## Pseudomonas putida PP_4785 – Sel1 repeat family protein

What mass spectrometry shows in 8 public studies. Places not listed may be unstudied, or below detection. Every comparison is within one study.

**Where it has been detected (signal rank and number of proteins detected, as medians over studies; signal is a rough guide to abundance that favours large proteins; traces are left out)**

  cultured cells [rank 1400 of 2100 (7 studies, 750 to 2300)]

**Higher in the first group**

  24 h vs 8 h in deepwell plates, in Pseudomonas putida KT2440 engineered strain 2595: 2.6-fold (n=3)
  48 h vs 8 h in deepwell plates, in Pseudomonas putida KT2440 engineered strain 2595: 2.5-fold (n=3)
  CRISPRi PP_0368+PP_0751+PP_0812+PP_0815 vs control strain, in Pseudomonas putida KT2440 CRISPRi strains engineered for isoprenol production: 2.7-fold (n=3)
  CRISPRi PP_0368+PP_0751+PP_0812 vs control strain, in Pseudomonas putida KT2440 CRISPRi strains engineered for isoprenol production: 4.9-fold (n=3)
  CRISPRi PP_0368+PP_0751+PP_0813 vs control strain, in Pseudomonas putida KT2440 CRISPRi strains engineered for isoprenol production: 4.5-fold (n=3)
  CRISPRi PP_0368+PP_0812+PP_0813+PP_0815 vs control strain, in Pseudomonas putida KT2440 CRISPRi strains engineered for isoprenol production: 2.7-fold (n=3); this study has 7 more such comparisons

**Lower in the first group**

  L-malate added to D-alanine vs D-alanine alone, in engineered Pseudomonas putida KT2440 strain grown in M9 minimal medium: 3.1-fold (n=3)
  50 uM PQQ vs DMSO, start-phase culture, in Pseudomonas putida KT2440 cells: 1.9-fold (n=4)